# elk4.S, ELK4, ETS transcription factor S homeolog isoform X1 in Xenopus laevis

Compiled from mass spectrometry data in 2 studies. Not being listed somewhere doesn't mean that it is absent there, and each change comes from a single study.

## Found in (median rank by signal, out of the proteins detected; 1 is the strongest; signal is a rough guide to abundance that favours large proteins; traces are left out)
• oocytes — rank 2300 of 5100 (1 study)

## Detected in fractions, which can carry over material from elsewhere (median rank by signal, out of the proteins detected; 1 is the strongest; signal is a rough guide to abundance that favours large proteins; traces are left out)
• egg extract, sucrose gradient fraction — rank 320 of 2000 (1 study)

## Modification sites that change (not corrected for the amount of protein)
• T509 phosphorylation (A0A8J1MB16): Gwl depletion vs control antibody, 4 h after germinal vesicle breakdown, in progesterone-matured Xenopus laevis oocytes injected with HA-TRIM21 mRNA: 11× lower (n=5)